# Yersinia pestis ΔhdfR versus wild type grown at 37 °C: soluble proteome (1 to 275 of 551)

HdfR is a Yersinia pestis transcriptional regulator that acts mainly by activating maoP, which encodes a small nucleoid-associated DNA-binding protein. The HdfR–MaoP module supports LOS core synthesis and resistance to antimicrobial peptides at mammalian body temperature. A pCD1-cured Y. pestis strain and its hdfR deletion mutant were grown without shaking in LB at 37 °C to mid-exponential phase. Soluble proteins were recovered by sonication and ultracentrifugation and compared by label-free LC-MS/MS.

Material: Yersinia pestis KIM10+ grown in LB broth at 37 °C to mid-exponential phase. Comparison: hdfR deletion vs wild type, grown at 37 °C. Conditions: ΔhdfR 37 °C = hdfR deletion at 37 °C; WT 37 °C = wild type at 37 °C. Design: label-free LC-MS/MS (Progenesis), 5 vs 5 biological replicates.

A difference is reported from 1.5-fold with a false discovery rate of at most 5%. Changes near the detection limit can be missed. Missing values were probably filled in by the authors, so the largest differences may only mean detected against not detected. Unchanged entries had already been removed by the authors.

Of 721 proteins compared, 157 were higher and 394 lower in “ΔhdfR 37 °C” than in “WT 37 °C”.

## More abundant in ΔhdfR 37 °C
Probable cytosol aminopeptidase (pepA): 30×; Isochorismate synthase MenF (menF): 17×; Small heat shock protein IbpA (ibpA): 5.4×; Pole-localizer protein TmaR (tmaR): 4.9×; Outer membrane protein X (ompX): 4.7×; Lipopolysaccharide heptosyltransferase family protein (rafQ): 4.7×; NAD(P)H-binding protein (wcaG5): 4.6×; Large ribosomal subunit protein uL15 (rplO): 4.3×; Chaperone protein DnaJ (dnaJ): 4×; Type VI secretion system contractile sheath large subunit (tssC): 3.9×; Protease IV, a signal peptide peptidase (sppA): 3.8×; Putative dehydrogenase (fabG8): 3.8×; Inosine-5'-monophosphate dehydrogenase (guaB): 3.7×; GTP-binding protein (hflX): 3.5×; F1 operon positive regulatory protein (caf1R): 3.5×; Outer membrane protein 1b (Ibc) (ompC): 3.2×; Argininosuccinate lyase (argH): 3.1×; PF03932 family protein CutC (cutC): 3×; ATP-dependent dsDNA exonuclease (sbcD): 3×; Small heat shock protein IbpB (ibpB): 3×; Protein RecA (recA): 3×; Sec translocon accessory complex subunit YajC (yajC): 3×; Nucleoid-associated protein YPO3121/y1061/YP_0808 (YPO3121): 2.9×; RNA polymerase-associated protein RapA (rapA): 2.9×; Putative outer membrane porin (y2759): 2.8×.
Major outer membrane lipoprotein Lpp (lpp): 2.8×; D-alanyl-D-alanine endopeptidase (pbpG): 2.7×; Penicillin-insensitive murein endopeptidase (mepA): 2.7×; ATP-dependent RNA helicase RhlB (rhlB): 2.7×; HEAT repeat domain-containing protein (y2313): 2.7×; Uncharacterized protein (y2316): 2.6×; Large ribosomal subunit protein bL25 (rplY): 2.6×; DNA-directed RNA polymerase subunit omega (rpoZ): 2.5×; XRE family transcriptional regulator (Y1102): 2.5×; ECA polysaccharide chain length modulation protein (wzzE): 2.5×; Accessory factor UbiK family protein (y3522): 2.5×; Amino-acid acetyltransferase (argA): 2.4×; GTP-binding protein (y2906): 2.4×; Negative regulator for pho regulon (phoU): 2.4×; F1 capsule antigen (caf1): 2.4×; Large ribosomal subunit protein uL6 (rplF): 2.4×; Uncharacterized protein (y2315): 2.4×; Putative tRNA/rRNA methyltransferase (yfiF): 2.4×; CDP-diacylglycerol--serine O-phosphatidyltransferase (pssA): 2.4×; DNA-binding protein HU-beta (hupB): 2.3×; Mutator family transposase (y3817): 2.3×; Small ribosomal subunit protein uS8 (rpsH): 2.3×; Cold shock-like protein CspB (cspB): 2.3×; Ribosomal large subunit pseudouridine synthase C (rluC): 2.2×; Putative replication protein A (repA): 2.2×.
YcaO domain-containing protein (y2788): 2.2×; Dinucleotide-utilizing enzymes involved in molybdopterin and thiamine biosynthesis family 1 (tcdA): 2.2×; Partitioning protein (parA): 2.2×; Protein ytfJ (y0655): 2.2×; Type I-F CRISPR-associated protein Csy2 (csy2): 2.2×; Putative sugar-phosphate isomerase (rpiB2): 2.2×; ATP-dependent zinc metalloprotease FtsH (hflB): 2.2×; tRNA (guanine-N(7)-)-methyltransferase (trmB): 2.1×; Glycine zipper 2TM domain-containing protein (slyB): 2.1×; UDP-N-acetylenolpyruvoylglucosamine reductase (murB): 2.1×; Periplasmic heavy metal sensor (cpxP): 2.1×; DNA-binding response regulator (fimZ): 2.1×; Large ribosomal subunit protein uL11 (rplK): 2.1×; Cell division protein ZapB (zapB): 2×; Phosphate import ATP-binding protein PstB 2 (pstB2): 2×; D-alanyl-D-alanine carboxypeptidase, fraction A (dacA): 2×; Ornithine decarboxylase (speF): 2×; Nucleoid-associated protein YPO1262/y2922/YP_0879 (YPO1262): 2×; Transcription termination factor (rho): 2×; Protease II (ptrB): 2×; Cell division protein ZapA (zapA): 2×; 23S rRNA (Guanine(745)-N(1))-methyltransferase (rrmA): 2×; Large ribosomal subunit protein bL19 (rplS): 2×; Bifunctional protein GlmU (glmU): 2×; Membrane protein insertase YidC (yidC): 2×.
Small ribosomal subunit protein uS15 (rpsO): 2×; Der GTPase-activating protein YihI (yihI): 2×; tRNA/tmRNA (uracil-C(5))-methyltransferase (trmA): 2×; ABC-transporter outer membrane component (hasF): 1.9×; tRNA-cytidine(32) 2-sulfurtransferase (ttcA): 1.9×; Octanoyltransferase (lipB): 1.9×; Elongation factor P-like protein (YPO1284): 1.9×; Putative flavoproteins (y3863): 1.9×; DNA topoisomerase IV subunit B (parE): 1.9×; LOG family protein (y3148): 1.9×; Ribosomal RNA small subunit methyltransferase H (rsmH): 1.9×; Glutaredoxin (grxC): 1.9×; Large ribosomal subunit protein bL21 (rplU): 1.9×; NAD-dependent malic enzyme (maeA): 1.9×; MOSC domain-containing protein (y2752): 1.9×; Small ribosomal subunit protein bS16 (rpsP): 1.8×; Small ribosomal subunit protein uS9 (rpsI): 1.8×; Leucyl/phenylalanyl-tRNA--protein transferase (aat): 1.8×; t(6)A37 threonylcarbamoyladenosine biosynthesis protein TsaB (y2238): 1.8×; Biosynthetic arginine decarboxylase (speA): 1.8×; Nitrogen regulatory protein P-II (glnB): 1.8×; ATP synthase gamma chain (atpG): 1.8×; Outer membrane protein A (ompA): 1.8×; Putative translation factor (SUA5) (sUA5B): 1.8×; Septum site-determining protein MinC (minC): 1.8×.
Chaperone protein HtpG (htpG): 1.8×; Uracil phosphoribosyltransferase (upp): 1.7×; Gamma-glutamylcyclotransferase (y0662): 1.7×; Nucleotide-binding protein YPO3170 (YPO3170): 1.7×; Putative transcriptional regulator (y0843): 1.7×; Putative transport ATP-binding protein (y3242): 1.7×; Acetyl-coenzyme A carboxylase carboxyl transferase subunit beta (accD): 1.7×; Small ribosomal subunit protein uS13 (rpsM): 1.7×; Small ribosomal subunit protein bS20 (rpsT): 1.7×; Chromosome partition protein MukB (mukB): 1.7×; GMP reductase (guaC): 1.7×; Nucleoside diphosphate kinase (ndk): 1.7×; Large ribosomal subunit protein uL14 (rplN): 1.7×; 2-deoxy-D-gluconate 3-dehydrogenase (kduD): 1.7×; Ribosomal RNA large subunit methyltransferase K/L (rlmL): 1.7×; Superoxide dismutase (Mn) (sodA): 1.7×; Regulator for uxu operon (uxuR): 1.7×; Small ribosomal subunit protein uS19 (rpsS): 1.7×; DNA-binding protein Fis (fis): 1.6×; Large ribosomal subunit protein bL20 (rplT): 1.6×; Small ribosomal subunit protein uS11 (rpsK): 1.6×; Response regulator (Sensor, EnvZ) (ompR1): 1.6×; Recombination-associated protein RdgC (rdgC): 1.6×; tRNA uridine 5-carboxymethylaminomethyl modification enzyme MnmG (mnmG): 1.6×; Putative tellurium resistance protein (terA): 1.6×.
Leucine-responsive regulatory protein (lrp): 1.6×; Leucine--tRNA ligase (leuS): 1.6×; Esterase FrsA (frsA): 1.6×; Glutamine--fructose-6-phosphate aminotransferase [isomerizing] (glmS): 1.6×; Ribosome-binding factor A (rbfA): 1.6×; Putative solute-binding periplasmic protein of ABC transporter (y3342): 1.6×; Aconitate hydrase B (acnB): 1.6×; Elongation factor P--(R)-beta-lysine ligase (epmA): 1.6×; 5'-deoxynucleotidase YPO2559 (YPO2559): 1.6×; tRNA sulfurtransferase (thiI): 1.6×; Acyl-CoA thioesterase II (tesB): 1.6×; Ribosomal RNA large subunit methyltransferase I (rlmI): 1.6×.

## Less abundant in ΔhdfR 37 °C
UPF0438 protein YifE (y0333): 28×; Periplasmic binding protein for ABC transporter (rbsB10): 8×; Putative exported protein (y3476): 6.3×; Putative solute-binding periplasmic protein of ABC transporter (tbpA2): 6.3×; Xylulose kinase (xylB): 5.1×; Putative phosphosugar isomerase/binding protein (gutQ2): 5×; Sugar phosphate isomerase/epimerase (y0252): 4.8×; Transcriptional regulator MraZ (mraZ): 4.8×; DUF1479 domain-containing protein (y1506): 4.7×.
Hyperosmotically inducible periplasmic protein (osmY2): 4.4×; N-acetyl-gamma-glutamyl-phosphate reductase (argC): 4.2×; Putative Zinc-binding dehydrogenase (tdh2): 4.2×; Urease subunit alpha (ureC): 4.1×; High-affinity leucine-specificleucine-specific-binding periplasmic protein of high-affinity branched-chain amino acid ABC transporter transport system (livK): 4.1×; NAD(P)H dehydrogenase (quinone) (YPO1857): 4×; Putative periplasmic binding protein (rbsB11): 3.9×; Putative transcriptional regulators (hipB4): 3.9×; Fumarate reductase (Quinol) flavoprotein subunit (frdA): 3.9×.
D-ribose-binding periplasmic protein of ABC transporter (rbsB9): 3.7×; Phosphoglycolate phosphatase (gph): 3.7×; Urease accessory protein UreE (ureE): 3.7×; Putative TetR-family regulatory protein (acrR6): 3.7×; Bifunctional riboflavin kinase/FAD synthetase (ribF): 3.7×; Urease subunit beta (ureB): 3.6×; ATP-dependent dethiobiotin synthetase BioD 2 (bioD2): 3.6×; Putative N-acetylmannosamine-6-phosphate 2-epimerase (nanE): 3.5×; Diaminopimelate decarboxylase (lysA): 3.5×.
tRNA pseudouridine synthase A (truA): 3.5×; N-acetylneuraminate epimerase (nanM): 3.5×; Bacterioferrin (bfr): 3.4×; Uncharacterized protein YPO2857/y1376/YP_2723 (YPO2857): 3.4×; Tryptophan biosynthesis protein TrpCF (trpC): 3.3×; Deoxyribose-phosphate aldolase (deoC): 3.3×; Fructokinase (nagC1): 3.3×; L,D-transpeptidase (y2763): 3.3×; Urease accessory protein UreG (ureG): 3.2×.
UPF0304 protein YPO2563/y1624/YP_2374 (YPO2563): 3.1×; Phosphoribosylglycinamide formyltransferase (purN): 3.1×; ABC transporter substrate-binding protein (oppA4): 3.1×; Transcription elongation factor GreA (greA): 3.1×; Salicyl-AMP ligase (ybtE): 3.1×; 2,3-bisphosphoglycerate-independent phosphoglycerate mutase (gpmI): 3×; Glutathione peroxidase (aHP1): 3×; Maltose-binding periplasmic protein (malE): 3×; 4-alpha-glucanotransferase (malQ): 3×.
Galactose-1-phosphate uridylyltransferase (galT): 2.9×; Putative hydrolases of the HAD superfamily (cof2): 2.9×; Alpha-amylase (malS): 2.9×; SRPBCC family protein (y3553): 2.9×; Uridine phosphorylase (udp): 2.9×; Phosphoheptose isomerase (gmhA): 2.8×; Putative translational inhibitor protein (tdcF3): 2.8×; Periplasmic protein (y2368): 2.8×; Solute-binding periplasmic protein of iron/siderophore ABC transporter (yiuA): 2.8×.
Putative regulator (fur1): 2.7×; Histidine-binding periplasmic protein of high-affinity histidine transport system (hisJ): 2.7×; Glycine dehydrogenase (decarboxylating) (gcvP): 2.7×; Formate-dependent phosphoribosylglycinamide formyltransferase (purT): 2.7×; Phosphoenolpyruvate synthase (ppsA): 2.7×; Phosphoenolpyruvate carboxylase (ppc): 2.7×; Aspartate carbamoyltransferase regulatory chain (pyrI): 2.7×; Fimbrial chaperone protein (fimC6): 2.7×; ABC transporter substrate-binding protein (rbsB8): 2.7×.
Arginine 3rd transport system periplasmic binding protein (artJ): 2.7×; Fructosamine kinase family protein (y1892): 2.6×; Putative esterase (fghA): 2.6×; Low-specificity L-threonine aldolase (y2823): 2.6×; Cell division protein CpoB (cpoB): 2.6×; Putative carbonic anhydrase (cynT2): 2.6×; Aspartate aminotransferase (avtA2): 2.6×; Na(+)-translocating NADH-quinone reductase subunit F (nqrF): 2.6×; UDP-3-O-acyl-N-acetylglucosamine deacetylase (lpxC): 2.6×.
Putative exported protein (aes2): 2.6×; Formate C-acetyltransferase (pflB): 2.6×; Fumarate reductase iron-sulfur protein (frdB): 2.6×; Putative oxidoreductase (y2613): 2.6×; NADP-dependent oxaloacetate-decarboxylating malate dehydrogenase (sfcA2): 2.6×; 4-hydroxythreonine-4-phosphate dehydrogenase (pdxA): 2.6×; Cyclic pyranopterin monophosphate synthase (moaC): 2.6×; Gluconokinase (gntV): 2.5×; UPF0178 protein YPO3033/y1450/YP_2656 (YPO3033): 2.5×.
Hemin storage system, HmsF protein (hmsF): 2.5×; Lactamase_B domain-containing protein (y3188): 2.5×; UDP-glucose 4-epimerase (galE): 2.5×; Large ribosomal subunit protein uL3 (rplC): 2.5×; Galactokinase (galK): 2.5×; Glycerate kinase (glxK): 2.5×; DUF1471 domain-containing protein (y2136): 2.5×; Anaerobic glycerol-3-phosphate dehydrogenase subunit A (glpA): 2.5×; Glyceraldehyde-3-phosphate dehydrogenase (gapA): 2.5×.
Enolase (eno): 2.5×; N-acetylmuramoyl-L-alanine amidase (ampD3): 2.5×; tRNA U34 carboxymethyltransferase (cmoB): 2.5×; Octaprenyl diphosphate synthase (ispB): 2.4×; Chromosomal replication initiator protein DnaA (dnaA): 2.4×; Insulinase family protein (pqqL): 2.4×; N-acetylmannosamine kinase (nanK): 2.4×; Quinolinate synthase (nadA): 2.4×; D-galactose-binding periplasmic protein (mglB): 2.4×.
Uroporphyrinogen decarboxylase (hemE): 2.4×; tRNA-2-methylthio-N(6)-dimethylallyladenosine synthase (miaB): 2.4×; Maltose operon periplasmic protein (malM): 2.4×; DNA protection during starvation protein (dps): 2.4×; YhcH/YjgK/YiaL family protein (y0739): 2.4×; 1-phosphofructokinase (fruK): 2.4×; Deoxyribose-phosphate aldolase 1 (deoC1): 2.4×; Bifunctional diaminohydroxyphosphoribosylaminopyrimidine deaminase/5-amino-6-(5-phosphoribosylamino)uracil reductase (ribD): 2.3×; Co-chaperone protein HscB (hscB): 2.3×.
Maltoporin 1 (lamB1): 2.3×; Urease subunit gamma (ureA): 2.3×; PTS glucose transporter subunit IIA (crr): 2.3×; UPF0227 protein YPO1616/y1776/YP_2238 (YPO1616): 2.3×; Isocitrate lyase (aceA): 2.3×; Pyruvate dehydrogenase (Cytochrome) (poxB): 2.3×; CoA-linked acetaldehyde dehydrogenase (adhE): 2.3×; tRNA (cytidine/uridine-2'-O-)-methyltransferase TrmJ (trmJ): 2.3×; Autoinducer 2 ABC transporter substrate-binding protein (rbsB13): 2.3×.
Glycine betaine-binding periplasmic protein (proX): 2.2×; Histidinol dehydrogenase (hisD): 2.2×; Type I-F CRISPR-associated endoribonuclease Cas6/Csy4 (cas6f): 2.2×; Alpha,alpha-phosphotrehalase (treC): 2.2×; Aminomethyltransferase (gcvT): 2.2×; Peptidoglycan lytic exotransglycosylase (slt): 2.2×; Outer-membrane lipoprotein carrier protein (lolA): 2.2×; Succinyl-diaminopimelate desuccinylase (dapE): 2.2×; GNAT family N-acetyltransferase (y0109): 2.2×.
Purine nucleoside phosphorylase DeoD-type (deoD): 2.2×; N-methyl-L-tryptophan oxidase (solA): 2.2×; Spermidine N1-acetyltransferase (speG): 2.2×; Anaerobic ribonucleoside-triphosphate reductase (nrdD): 2.2×; Phosphoglycerate kinase (pgk): 2.2×; Elongation factor G (fusA): 2.2×; Anaerobic glycerol-3-phosphate dehydrogenase subunit B (glpB): 2.2×; Phosphoenolpyruvate carboxykinase (ATP) (pckA): 2.1×; NAD(P)-dependent oxidoreductase (y0545): 2.1×.
Aspartokinase III, lysine sensitive (lysC): 2.1×; 3-phosphoshikimate 1-carboxyvinyltransferase (aroA): 2.1×; Glutamine ABC transporter substrate-binding protein GlnH (glnH): 2.1×.

The most strongly reduced protein is the UPF0438/YifE-family protein, which is MaoP. Its loss fits HdfR being needed for maoP expression. Caf1R, the pMT1-encoded activator of the F1 capsule operon, is higher in the mutant, as are the chaperones IbpA, IbpB and DnaJ, while urease subunits and several periplasmic sugar-binding proteins are lower.